Small molecules identified in mouse adrenal glands by untargeted LC-MS/MS

Adult female mice received one intraperitoneal injection of ampicillin, vancomycin or saline and were dissected one or six days later, and samples from all of these conditions are pooled here. Adrenal tissue homogenates were extracted in methanol and run on reverse-phase liquid chromatography with positive-mode tandem mass spectrometry. Compounds were named by matching their fragment spectra to reference libraries.

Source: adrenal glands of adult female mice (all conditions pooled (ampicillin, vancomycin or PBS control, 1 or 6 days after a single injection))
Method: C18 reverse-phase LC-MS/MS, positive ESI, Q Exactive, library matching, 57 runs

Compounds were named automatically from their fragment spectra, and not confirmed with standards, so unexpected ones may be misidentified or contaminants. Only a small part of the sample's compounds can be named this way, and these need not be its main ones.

| compound | runs found in |
| --- | --- |
| Pantothenic acid | 57/57 |
| Arginine | 56/57 |
| Phosphocholine | 53/57 |
| Ergothioneine | 37/57 |
| Glutamic acid | 34/57 |
| 21-Hydroxyprogesterone | 31/57 |
| Histidine | 29/57 |
| Glycerophosphocholine | 28/57 |
| Taurine | 24/57 |
| Adenosine | 17/57 |
| CAR 2:0 | 12/57 |
| Met-Phe | 11/57 |
| N6-Succinyladenosine | 11/57 |
| Aspartic acid | 6/57 |
| Thr-Phe | 5/57 |
| Epinephrine | 4/57 |
| Asp-Phe | 3/57 |
| Spermine | 3/57 |

Two of the identified compounds point to the gland's endocrine roles. 21-Hydroxyprogesterone (11-deoxycorticosterone) is a precursor of corticosterone, the main glucocorticoid made by the mouse adrenal cortex. Epinephrine is the catecholamine released by the adrenal medulla. The 57 runs come from 30 mice, so some animals contributed more than one sample and the runs are not all independent individuals.